Proteome of a Clostridium kluyveri-dominated chain-elongating enrichment culture grown on ethanol [1-244 of 733]

Biomass was sampled from a batch bioreactor fed ethanol as the only added carbon source and inoculated from an enrichment culture dominated by Clostridium kluyveri. This bacterium performs chain elongation: it oxidizes ethanol to acetyl-CoA and uses reverse β-oxidation to build butyrate and hexanoate, gaining energy through electron bifurcation and the Rnf complex. Samples from the inoculum and later phases of the fermentation are combined here, and proteins were identified against the C. kluyveri reference proteome only.

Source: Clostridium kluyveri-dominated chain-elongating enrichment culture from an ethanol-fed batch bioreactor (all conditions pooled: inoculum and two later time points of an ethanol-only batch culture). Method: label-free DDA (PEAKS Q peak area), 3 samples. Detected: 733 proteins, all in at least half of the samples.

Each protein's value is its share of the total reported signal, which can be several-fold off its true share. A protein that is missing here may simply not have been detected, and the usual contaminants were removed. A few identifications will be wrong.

Gene,Name,Share (ppm),Seen in
CKL_3107,Uncharacterized protein,150000,3/3
thlA1,Acetyl-CoA acetyltransferase,110000,3/3
etfB1,Electron transfer flavoprotein small subunit,95000,3/3
etfA1,EtfA1,58000,3/3
thlA3,Acetyl-CoA acetyltransferase,52000,3/3
hbd1,3-hydroxybutyryl-CoA dehydrogenase,40000,3/3
CKL_1074,Acetaldehyde dehydrogenase,38000,3/3
CKL_1072,Predicted microcompartment protein,35000,3/3
bcd,Bcd,31000,3/3
CKL_0842,Predicted microcompartment shellprotein,31000,3/3
thlA2,Acetyl-CoA acetyltransferase,27000,3/3
crt1,short-chain-enoyl-CoA hydratase,21000,3/3
groEL,Chaperonin GroEL,18000,3/3
cspA,CspA,17000,3/3
CKL_2138,Pyruvate-flavodoxin oxidoreductase,15000,3/3
CKL_0846,Phosphate propanoyltransferase,13000,3/3
groES,Co-chaperonin GroES,12000,3/3
pta,Phosphate acetyltransferase,11000,3/3
CKL_0459,Predicted dihydroorotate dehydrogenase electron transfer subunit,8600,3/3
CKL_3418,Reverse rubrerythrin,8000,3/3
CKL_1073,Predicted microcompartment protein,7200,3/3
hrb,Hrb,7000,3/3
dnaK,Chaperone protein DnaK,6900,3/3
sodA,Superoxide dismutase,6400,3/3
CKL_0851,Predicted microcompartment shellprotein,6300,3/3
CKL_0850,RnfC related NADH dehydrogenase,6200,3/3
CKL_3390,SHSP domain-containing protein,6200,3/3
CKL_0460,Glutamate synthase-related protein,5400,3/3
CKL_0852,RnfC related NADH dehydrogenase,5300,3/3
tuf1,Elongation factor Tu,5200,3/3
pyc,Pyruvate carboxylase,5200,3/3
CKL_1075,Predicted alcohol dehydrogenase,5000,3/3
cat3,Cat3,5000,3/3
spoVG,Putative septation protein SpoVG,4500,3/3
CKL_0633,Acyl-CoA dehydrogenase short-chain specific,4000,3/3
CKL_3413,Cysteine synthase,3800,3/3
CKL_0853,Predicted microcompartment shellprotein,3600,3/3
dapA4,4-hydroxy-tetrahydrodipicolinate synthase,3400,3/3
fprA,FprA,2800,3/3
trx,Thioredoxin,2800,3/3
rbo,Desulfoferrodoxin,2700,3/3
ilvI,Acetolactate synthase,2500,3/3
CKL_0621,Predicted extracellular substrate-binding protein,2200,3/3
rbr1,Rbr1,1900,3/3
hup,Hup,1900,3/3
rplL,Large ribosomal subunit protein bL12,1800,3/3
ilvE3,Branched-chain-amino-acid aminotransferase,1800,3/3
gap,Glyceraldehyde-3-phosphate dehydrogenase,1600,3/3
CKL_0975,O-acetyl-L-homoserine sulfhydrylase-related protein,1600,3/3
CKL_0951,Uncharacterized protein,1500,3/3
CKL_0154,Predicted stage V sporulation protein T,1400,2/3
ackA,Acetate kinase,1400,3/3
CKL_2148,Carbon monoxide dehydrogenase,1400,3/3
CKL_3129,Lactamase_B domain-containing protein,1400,3/3
CKL_0128,DUF1540 domain-containing protein,1400,3/3
tig,Trigger factor,1200,3/3
rplB,Large ribosomal subunit protein uL2,1200,3/3
CKL_3339,DUF1858 domain-containing protein,1200,3/3
CKL_1077,Predicted alcohol dehydrogenase,1100,3/3
CKL_1038,Predicted transporter protein,1100,3/3
CKL_3417,BMC circularly permuted domain-containing protein,1100,3/3
CKL_0743,Predicted enoate reductase,1000,3/3
proX,ProX,1000,3/3
clpP,ATP-dependent Clp protease proteolytic subunit,1000,3/3
panB,3-methyl-2-oxobutanoate hydroxymethyltransferase,1000,3/3
CKL_1025,Predicted oxidoreductase,1000,3/3
CKL_1447,Stage V sporulation protein S,960,3/3
ftn,Ferritin,960,3/3
CKL_0848,Flavoprotein domain-containing protein,950,3/3
metK,S-adenosylmethionine synthase,950,3/3
ilvH,Acetolactate synthase small subunit,910,3/3
CKL_3784,Predicted transcriptional regulator,880,3/3
CKL_1078,Predicted alcohol dehydrogenase,870,3/3
CKL_2830,Flavin_Reduct domain-containing protein,870,3/3
aspC3,Aminotransferase,770,3/3
rpsJ,Small ribosomal subunit protein uS10,760,3/3
CKL_0379,Predicted acetyltransferase,710,3/3
CKL_3817,Predicted aminotransferase,700,3/3
frr,Ribosome-recycling factor,690,3/3
glnA,glutamine synthetase,690,3/3
gltB,GltB,690,3/3
CKL_0141,Predicted hydrogenase,680,3/3
rpmE,Large ribosomal subunit protein bL31,650,3/3
fba,Fba,640,3/3
guaB,Inosine-5'-monophosphate dehydrogenase,630,3/3
dapB,4-hydroxy-tetrahydrodipicolinate reductase,620,3/3
rotA,Peptidyl-prolyl cis-trans isomerase,610,3/3
atpD,ATP synthase subunit beta,610,3/3
rbr2,Rbr2,590,3/3
purC,Phosphoribosylaminoimidazole-succinocarboxamide synthase,590,3/3
CKL_2323,Putative_PNPOx domain-containing protein,570,3/3
efp,Elongation factor P,560,3/3
purH,Bifunctional purine biosynthesis protein PurH,540,3/3
adk,Adenylate kinase,540,3/3
CKL_0753,Putative_PNPOx domain-containing protein,520,3/3
CKL_2913,Lipoprotein,520,3/3
glyA,Serine hydroxymethyltransferase,510,3/3
CKL_0824,Lipoprotein,500,3/3
CKL_3108,Cell wall-binding repeat 2 family protein,490,3/3
nifU2,NifU2,470,3/3
ahpC,Alkyl hydroperoxide reductase C,460,2/3
CKL_0907,Predicted HIT family protein,450,3/3
leuC,3-isopropylmalate dehydratase large subunit,450,3/3
CKL_1112,Prepilin-type N-terminal cleavage/methylation domain-containing protein,450,3/3
CKL_2176,Predicted ABC transporter substrate-binding protein,440,2/3
rpoA,DNA-directed RNA polymerase subunit alpha,440,3/3
CKL_1364,Putative regulatory protein CKL_1364,420,3/3
CKL_0811,Uncharacterized protein,410,3/3
hcp,Hydroxylamine reductase,410,3/3
CKL_0841,Predicted Fe-Fe hydrogenase 2,410,3/3
CKL_2026,Uncharacterized protein,400,3/3
CKL_0679,Spore coat protein,390,3/3
CKL_1252,PK_C domain-containing protein,390,3/3
CKL_3371,P-II family nitrogen regulator,390,3/3
rpsE,30S ribosomal protein S5,390,3/3
CKL_0885,Reactive intermediate/imine deaminase,380,3/3
eno,Enolase,380,3/3
ilvC,Ketol-acid reductoisomerase (NADP(+)),370,3/3
CKL_0994,PHB domain-containing protein,360,3/3
rplE,Large ribosomal subunit protein uL5,360,3/3
ppdK,Pyruvate phosphate dikinase,360,3/3
rpsF,Small ribosomal subunit protein bS6,360,3/3
rplX,Large ribosomal subunit protein uL24,360,3/3
trpE,Anthranilate synthase component 1,350,2/3
ilvD,Dihydroxy-acid dehydratase,350,3/3
CKL_2770,Macro domain-containing protein,350,3/3
nifS2,Cysteine desulfurase IscS,340,3/3
spo0A,Stage 0 sporulation protein A homolog,320,3/3
nadA,Quinolinate synthase,310,3/3
atpA,ATP synthase subunit alpha,310,3/3
CKL_1362,Stage IV sporulation protein A,310,2/3
leuD,3-isopropylmalate dehydratase small subunit,310,3/3
CKL_3727,LysM domain-containing protein,310,3/3
CKL_1196,Predicted cell-division initiation protein,310,3/3
CKL_0805,Small acid-soluble spore protein,310,2/3
tsf,Elongation factor Ts,310,3/3
CKL_3826,Nucleoid-associated protein CKL_3826,300,3/3
CKL_2182,Predicted heat shock protein,300,2/3
prsA,Foldase protein PrsA,300,3/3
CKL_3591,CBS domain-containing protein,290,2/3
fusA,Elongation factor G,290,3/3
CKL_0507,Predicted sodium:alanine symporter,280,3/3
CKL_3366,FMN_red domain-containing protein,280,3/3
CKL_0845,Predicted microcompartment shellprotein,270,3/3
CKL_0708,Predicted extracellular amino acid-binding protein,270,3/3
CKL_1539,M18 family aminopeptidase,260,3/3
CKL_1126,Predicted universal stress protein,260,3/3
CKL_0642,Predicted serine kinase,260,2/3
galE,UDP-glucose 4-epimerase,250,3/3
ilvB1,Acetolactate synthase,250,3/3
CKL_3433,"Small, acid-soluble spore protein, alpha/beta type",250,3/3
rnfB,Ion-translocating oxidoreductase complex subunit B,250,3/3
CKL_1851,DUF4352 domain-containing protein,240,2/3
trxR,TrxR,240,3/3
rpoB,DNA-directed RNA polymerase subunit beta,240,2/3
rpsB,Small ribosomal subunit protein uS2,240,3/3
ftsH,ATP-dependent zinc metalloprotease FtsH,230,3/3
CKL_3815,DUF1015 domain-containing protein,220,3/3
aroF,AroF,220,3/3
mop,Mop,210,3/3
CKL_0733,Putative_PNPOx domain-containing protein,210,3/3
ispH,4-hydroxy-3-methylbut-2-enyl diphosphate reductase,210,3/3
htpG,Chaperone protein HtpG,210,3/3
CKL_1063,Predicted heat shock protein,210,3/3
nifH,Nitrogenase iron protein,210,3/3
leuA,2-isopropylmalate synthase,200,2/3
CKL_2127,Stage 0 sporulation protein A homolog,200,3/3
CKL_1238,Predicted ADP-ribose pyrophosphatase,200,3/3
fhs,Formate--tetrahydrofolate ligase,200,3/3
minD,Septum site-determining protein MinD,200,3/3
CKL_2421,SIMPL domain-containing protein,190,3/3
CKL_0765,Glu_synthase domain-containing protein,190,3/3
livK,LivK,190,3/3
CKL_0821,Uncharacterized protein,190,3/3
trpG,TrpG,190,2/3
gloA,Aldoketomutase,180,3/3
pck,Phosphoenolpyruvate carboxykinase (ATP),180,3/3
rpmC,Large ribosomal subunit protein uL29,180,3/3
CKL_0775,UPF0210 protein CKL_0775,180,3/3
CKL_1558,S-ribosylhomocysteine lyase,180,3/3
CKL_0534,Carbonic anhydrase-related protein,180,3/3
CKL_1621,Uncharacterized protein,170,3/3
CKL_0684,Sporulation protein,170,3/3
CKL_2803,Uncharacterized protein,170,3/3
npdA,NAD-dependent protein deacetylase,170,3/3
CKL_0035,Uncharacterized protein,160,2/3
infB,Translation initiation factor IF-2,160,3/3
hom2,Homoserine dehydrogenase,160,3/3
rplC,Large ribosomal subunit protein uL3,160,3/3
CKL_2251,Predicted methyl-accepting chemotaxis protein,150,3/3
hfq,RNA-binding protein Hfq,150,3/3
ribH,"6,7-dimethyl-8-ribityllumazine synthase",150,3/3
punA,Purine nucleoside phosphorylase,150,3/3
CKL_2377,Predicted lysine-arginine-ornithine-binding extracellular protein,150,3/3
mnmG,tRNA uridine 5-carboxymethylaminomethyl modification enzyme MnmG,150,3/3
CKL_3780,Rubredoxin-related protein,140,3/3
aspC2,Aminotransferase,140,3/3
CKL_2165,Flavodoxin,140,3/3
asd,Aspartate-semialdehyde dehydrogenase,140,3/3
porA,PorA,140,3/3
CKL_0342,Predicted oxidoreductase,140,3/3
proA,Gamma-glutamyl phosphate reductase,140,3/3
tktB,TktB,140,3/3
CKL_0746,Predicted enoate reductase,140,3/3
trpB,Tryptophan synthase beta chain,140,3/3
CKL_2163,DUF1002 domain-containing protein,140,3/3
CKL_1533,4Fe-4S ferredoxin-type domain-containing protein,130,3/3
prs,Ribose-phosphate pyrophosphokinase,130,3/3
ftsZ,Cell division protein FtsZ,130,3/3
rplT,Large ribosomal subunit protein bL20,130,3/3
CKL_3777,Predicted transcriptional regulator,130,2/3
CKL_0847,Chaperone protein DnaK,130,3/3
CKL_2142,DJ-1_PfpI domain-containing protein,130,3/3
secA,Protein translocase subunit SecA,120,2/3
CKL_3382,Glyceraldehyde-3-phosphate dehydrogenase,120,3/3
porD,PorD,120,3/3
rnfD,Ion-translocating oxidoreductase complex subunit D,120,3/3
CKL_0432,CoA-disulfide reductase-related protein,120,3/3
leuB,3-isopropylmalate dehydrogenase,120,2/3
CKL_1257,Sporulation protein YtfJ,120,2/3
glyQS,Glycine--tRNA ligase,120,3/3
hpf,Ribosome hibernation promoting factor,120,3/3
lysS,Lysine--tRNA ligase,120,3/3
CKL_0052,Polyhydroxyalkanoate synthesis regulator,120,3/3
rplK,Large ribosomal subunit protein uL11,120,3/3
infA,Translation initiation factor IF-1,120,3/3
rpsD,30S ribosomal protein S4,120,3/3
CKL_0974,Aconitate hydratase A,110,3/3
CKL_3808,Predicted hydrolase,110,3/3
pgk,Phosphoglycerate kinase,110,3/3
fusA1,Elongation factor G,110,3/3
gltD,GltD,110,3/3
rplO,Large ribosomal subunit protein uL15,110,3/3
aroK,Shikimate kinase,110,3/3
rplA,Large ribosomal subunit protein uL1,110,3/3
CKL_0797,Predicted Copper-binding protein,100,3/3
grpE,Protein GrpE,100,3/3
rpoC,DNA-directed RNA polymerase subunit beta',100,2/3
phoU,Phosphate-specific transport system accessory protein PhoU,100,3/3
CKL_1674,Spore coat protein,100,2/3
CKL_0449,Predicted peptidase,100,2/3
CKL_2180,O-acetyl-L-homoserine sulfhydrylase-related protein,100,2/3
CKL_0344,Predicted NADH oxidase,100,3/3
rpsK,Small ribosomal subunit protein uS11,100,3/3

Apart from the most abundant protein, the uncharacterized CKL_3107, the top proteins are the reverse β-oxidation enzymes: three acetyl-CoA acetyltransferases (thiolases), 3-hydroxybutyryl-CoA dehydrogenase, crotonase and the butyryl-CoA dehydrogenase–electron transfer flavoprotein complex (Bcd, EtfA1, EtfB1). Ethanol oxidation is also well represented, with acetaldehyde dehydrogenase, an alcohol dehydrogenase, phosphate acetyltransferase and several bacterial microcompartment shell proteins, which in C. kluyveri are thought to enclose ethanol oxidation. Values are each protein's share of the total protein signal, not absolute amounts. The three replicates are repeat injections of samples from a single bioreactor culture, not independent cultures. The culture is an enrichment that also contains other bacteria, including Desulfovibrio, so peptides shared with related organisms may add to some C. kluyveri assignments.